Homo sapiens ANKRD18A Ankyrin repeat domain-containing protein 18A

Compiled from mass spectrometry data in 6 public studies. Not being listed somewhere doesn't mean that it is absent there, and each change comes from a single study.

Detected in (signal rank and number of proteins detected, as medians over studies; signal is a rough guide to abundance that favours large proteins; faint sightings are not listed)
• 2-cell embryo	rank 1500 of 6100 (1 study)
• germinal vesicle oocytes	rank 1800 of 6000 (1 study)
• SCC61 cells	rank 1500 of 3300 (1 study)
• hCMEC/D3 cells	rank 1700 of 3200 (1 study)
• JSQ-3 cells	rank 1800 of 3300 (1 study)
• ventricular zone	rank 1700 of 2600 (1 study)
• cortical plate	rank 1800 of 2600 (1 study)
• SQ20B cells	rank 2100 of 3200 (1 study)
• heart left ventricle	rank 3400 of 5500 (1 study)

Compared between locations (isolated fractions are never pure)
• laser-microdissected formalin-fixed paraffin-embedded lung sections from people with idiopathic pulmonary fibrosis; blood vessels vs alveoli: 2.4× higher (n=3)